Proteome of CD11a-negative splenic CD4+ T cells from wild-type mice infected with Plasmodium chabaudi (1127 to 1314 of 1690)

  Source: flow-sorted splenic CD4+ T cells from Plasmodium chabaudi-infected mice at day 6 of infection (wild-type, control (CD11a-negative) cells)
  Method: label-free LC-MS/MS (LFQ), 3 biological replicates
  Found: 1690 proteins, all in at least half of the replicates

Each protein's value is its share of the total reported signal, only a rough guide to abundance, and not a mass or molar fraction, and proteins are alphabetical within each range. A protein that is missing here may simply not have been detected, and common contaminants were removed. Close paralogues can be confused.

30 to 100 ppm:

| gene | protein name |
| --- | --- |
| Abcf1 | ATP-binding cassette sub-family F member 1 |
| Acad9 | Complex I assembly factor ACAD9, mitochondrial |
| Acap1 | Arf-GAP with coiled-coil, ANK repeat and PH domain-containing protein 1 |
| Acp1 | Low molecular weight phosphotyrosine protein phosphatase |
| Adgre5 | Adhesion G protein-coupled receptor E5 |
| Agfg1 | Arf-GAP domain and FG repeat-containing protein 1 |
| Ago2 | Protein argonaute-2 |
| Aimp2 | Aminoacyl tRNA synthase complex-interacting multifunctional protein 2 |
| Akr1a1 | Aldo-keto reductase family 1 member A1 |
| Aldh18a1 | Delta-1-pyrroline-5-carboxylate synthase |
| Ap2a2 | AP-2 complex subunit alpha-2 |
| Ap2m1 | AP-2 complex subunit mu |
| Apobec3 | DNA dC->dU-editing enzyme APOBEC-3 |
| Arf6 | ADP-ribosylation factor 6 |
| Arhgap25 | Rho GTPase-activating protein 25 |
| Armc10 | Armadillo repeat-containing protein 10 |
| Atp5mg | ATP synthase F(0) complex subunit g, mitochondrial |
| Atp6v1a | V-type proton ATPase catalytic subunit A |
| Bak1 | Bcl-2 homologous antagonist/killer |
| Bcas2 | Pre-mRNA-splicing factor SPF27 |
| Bop1 | Ribosome biogenesis protein BOP1 |
| Brd4 | Bromodomain-containing protein 4 |
| Bzw1 | eIF5-mimic protein 2 |
| Cab39 | Calcium-binding protein 39 |
| Calu | Calumenin |
| Camk2d | Calcium/calmodulin-dependent protein kinase type II subunit delta |
| Cbfb | Core-binding factor subunit beta |
| Ccar1 | Cell division cycle and apoptosis regulator protein 1 |
| Cd47 | Leukocyte surface antigen CD47 |
| Cd48 | CD48 antigen |
| Cggbp1 | CGG triplet repeat-binding protein 1 |
| Clip1 | CAP-Gly domain-containing linker protein 1 |
| Cmpk2 | UMP-CMP kinase 2, mitochondrial |
| Cops2 | COP9 signalosome complex subunit 2 |
| Cops4 | COP9 signalosome complex subunit 4 |
| Cops5 | COP9 signalosome complex subunit 5 |
| Cops8 | COP9 signalosome complex subunit 8 |
| Copz1 | Coatomer subunit zeta-1 |
| Creb1 | Cyclic AMP-responsive element-binding protein 1 |
| Cstb | Cystatin-B |
| Ctps2 | CTP synthase 2 |
| Cwc15 | Spliceosome-associated protein CWC15 homolog |
| Cyth1 | Cytohesin-1 |
| Dctn2 | Dynactin subunit 2 |
| Ddx47 | Probable ATP-dependent RNA helicase DDX47 |
| Decr1 | 2,4-dienoyl-CoA reductase [(3E)-enoyl-CoA-producing], mitochondrial |
| Dguok | Deoxyguanosine kinase, mitochondrial |
| Dis3 | Exosome complex exonuclease RRP44 |
| Dnajb1 | DnaJ homolog subfamily B member 1 |
| Dnajc2 | DnaJ homolog subfamily C member 2 |
| Dnm1l | Dynamin-1-like protein |
| Dnpep | Aspartyl aminopeptidase |
| Dr1 | Protein Dr1 |
| Drg1 | Developmentally-regulated GTP-binding protein 1 |
| Ebp | 3-beta-hydroxysteroid-Delta(8),Delta(7)-isomerase |
| Eif3k | Eukaryotic translation initiation factor 3 subunit K |
| Eif4b | Eukaryotic translation initiation factor 4B |
| Eif4ebp2 | Eukaryotic translation initiation factor 4E-binding protein 2 |
| Eif4g2 | Eukaryotic translation initiation factor 4 gamma 2 |
| Eif5b | Eukaryotic translation initiation factor 5B |
| Eml4 | Echinoderm microtubule-associated protein-like 4 |
| Ensa | Alpha-endosulfine |
| Ephx1 | Epoxide hydrolase 1 |
| Exosc8 | Exosome complex component RRP43 |
| Fam98b | Protein FAM98B |
| Flii | Protein flightless-1 homolog |
| Flnb | Filamin-B |
| Gabpa | GA-binding protein alpha chain |
| Gimap8 | GTPase IMAP family member 8 |
| Glg1 | Golgi apparatus protein 1 |
| Glipr2 | Golgi-associated plant pathogenesis-related protein 1 |
| Gnai3 | Guanine nucleotide-binding protein G(i) subunit alpha-3 |
| Gorasp2 | Golgi reassembly-stacking protein 2 |
| Gpd1l | Glycerol-3-phosphate dehydrogenase 1-like protein |
| Gps1 | COP9 signalosome complex subunit 1 |
| Gpx4 | Phospholipid hydroperoxide glutathione peroxidase GPX4 |
| Gtf2b | Transcription initiation factor IIB |
| Gtf2i | General transcription factor II-I |
| Hadh | Hydroxyacyl-coenzyme A dehydrogenase, mitochondrial |
| Hm13 | Signal peptide peptidase |
| Hmga1 | High mobility group protein HMG-I/HMG-Y |
| Hnrnpdl | Heterogeneous nuclear ribonucleoprotein D-like |
| Ikzf3 | Zinc finger protein Aiolos |
| Ipo7 | Importin-7 |
| Itgb1 | Integrin beta-1 |
| Lman2 | Vesicular integral-membrane protein VIP36 |
| Lmna | Prelamin-A/C |
| Lpxn | Leupaxin |
| Manf | Mesencephalic astrocyte-derived neurotrophic factor |
| Mapk14 | Mitogen-activated protein kinase 14 |
| Mat2b | Methionine adenosyltransferase 2 subunit beta |
| Mboat7 | Membrane-bound acylglycerophosphatidylinositol O-acyltransferase MBOAT7 |
| Metap2 | Methionine aminopeptidase 2 |
| Mob1a/Mob1b | MOB kinase activator 1A |
| Msh6 | DNA mismatch repair protein Msh6 |
| Mvp | Major vault protein |
| Myg1 | MYG1 exonuclease |
| Ndrg3 | Protein NDRG3 |
| Ndufa9 | NADH dehydrogenase [ubiquinone] 1 alpha subcomplex subunit 9, mitochondrial |
| Ndufb10 | NADH dehydrogenase [ubiquinone] 1 beta subcomplex subunit 10 |
| Ndufb11 | NADH dehydrogenase [ubiquinone] 1 beta subcomplex subunit 11, mitochondrial |
| Ndufb4 | NADH dehydrogenase [ubiquinone] 1 beta subcomplex subunit 4 |
| Nfatc2 | Nuclear factor of activated T-cells, cytoplasmic 2 |
| Nipsnap1 | Protein NipSnap homolog 1 |
| Nmt1 | Glycylpeptide N-tetradecanoyltransferase 1 |
| Nolc1 | Nucleolar and coiled-body phosphoprotein 1 |
| Npm3 | Nucleoplasmin-3 |
| Nup155 | Nuclear pore complex protein Nup155 |
| Nup85 | Nuclear pore complex protein Nup85 |
| Oat | Ornithine aminotransferase, mitochondrial |
| Ogt | UDP-N-acetylglucosamine--peptide N-acetylglucosaminyltransferase 110 kDa subunit |
| Pafah1b2 | Platelet-activating factor acetylhydrolase IB subunit alpha2 |
| Parp9 | Protein mono-ADP-ribosyltransferase PARP9 |
| Pbdc1 | Protein PBDC1 |
| Pcmt1 | Protein-L-isoaspartate(D-aspartate) O-methyltransferase |
| Pdap1 | 28 kDa heat- and acid-stable phosphoprotein |
| Pdcd5 | Programmed cell death protein 5 |
| Pdlim2 | PDZ and LIM domain protein 2 |
| Pfdn2 | Prefoldin subunit 2 |
| Phf6 | PHD finger protein 6 |
| Pik3cd | Phosphatidylinositol 4,5-bisphosphate 3-kinase catalytic subunit delta isoform |
| Pin4 | Peptidyl-prolyl cis-trans isomerase NIMA-interacting 4 |
| Polr2a | DNA-directed RNA polymerase II subunit RPB1 |
| Polr2h | DNA-directed RNA polymerases I, II, and III subunit RPABC3 |
| Ppil4 | Peptidyl-prolyl cis-trans isomerase-like 4 |
| Ppme1 | Protein phosphatase methylesterase 1 |
| Ppp1r12a | Protein phosphatase 1 regulatory subunit 12A |
| Ppp1r7 | Protein phosphatase 1 regulatory subunit 7 |
| Prkcb | Protein kinase C beta type |
| Prpsap2 | Phosphoribosyl pyrophosphate synthase-associated protein 2 |
| Psmb6 | Proteasome subunit beta type-6 |
| Psmb7 | Proteasome subunit beta type-7 |
| Psmd14 | 26S proteasome non-ATPase regulatory subunit 14 |
| Ptk2b | Protein-tyrosine kinase 2-beta |
| Ptpn18 | Tyrosine-protein phosphatase non-receptor type 18 |
| Rab1a | Ras-related protein Rab-1A |
| Rab27a | Ras-related protein Rab-27A |
| Rab8a | Ras-related protein Rab-8A |
| Rad23a | UV excision repair protein RAD23 homolog A |
| Rap1a | Ras-related protein Rap-1A |
| Rbm10 | RNA-binding protein 10 |
| Rbm22 | Pre-mRNA-splicing factor RBM22 |
| Rpl22l1 | Ribosomal protein eL22-like 1 |
| Rrbp1 | Ribosome-binding protein 1 |
| Rrp9 | U3 small nucleolar RNA-interacting protein 2 |
| RTRAF | RNA transcription, translation and transport factor protein |
| S100a10 | Protein S100-A10 |
| Sacm1l | Phosphatidylinositol-3-phosphatase SAC1 |
| Sap18 | Histone deacetylase complex subunit SAP18 |
| Selenoh | Selenoprotein H |
| Sipa1 | Signal-induced proliferation-associated protein 1 |
| Skap1 | Src kinase-associated phosphoprotein 1 |
| Skic8 | Superkiller complex protein 8 |
| Smap | Small acidic protein |
| Smarcd2 | SWI/SNF-related matrix-associated actin-dependent regulator of chromatin subfamily D member 2 |
| Snrpb2 | U2 small nuclear ribonucleoprotein B'' |
| Snrpg | Small nuclear ribonucleoprotein G |
| Snx3 | Sorting nexin-3 |
| Srp68 | Signal recognition particle subunit SRP68 |
| Ssr4 | Translocon-associated protein subunit delta |
| Stag2 | Cohesin subunit SA-2 |
| Stt3a | Dolichyl-diphosphooligosaccharide--protein glycosyltransferase subunit STT3A |
| Tbl1xr1/Tbl1x | F-box-like/WD repeat-containing protein TBL1XR1 |
| Tcerg1 | Transcription elongation regulator 1 |
| Tcf7 | Transcription factor 7 |
| Tecpr1 | Tectonin beta-propeller repeat-containing protein 1 |
| Thop1 | Thimet oligopeptidase |
| Tial1/Tia1 | Nucleolysin TIAR |
| Tiprl | TIP41-like protein |
| Trir | Telomerase RNA component interacting RNase |
| Tsfm | Elongation factor Ts, mitochondrial |
| Tsnax | Translin-associated protein X |
| Ttc38 | Tetratricopeptide repeat protein 38 |
| Ufm1 | Ubiquitin-fold modifier 1 |
| Upf1 | Regulator of nonsense transcripts 1 |
| Uso1 | General vesicular transport factor p115 |
| Usp39 | Ubiquitin carboxyl-terminal hydrolase 39 |
| Vps25 | Vacuolar protein-sorting-associated protein 25 |
| Vps29 | Vacuolar protein sorting-associated protein 29 |
| Vrk3 | Serine/threonine-protein kinase VRK3 |
| Wasf2 | Actin-binding protein WASF2 |
| Wdr82 | WD repeat-containing protein 82 |
| Xpnpep1 | Xaa-Pro aminopeptidase 1 |
| Xrcc5 | X-ray repair cross-complementing protein 5 |
| Zbtb8os | Protein archease |
| Zc3h11a | Zinc finger CCCH domain-containing protein 11A |
| Zc3h18 | Zinc finger CCCH domain-containing protein 18 |
| Zc3h4 | Zinc finger CCCH domain-containing protein 4 |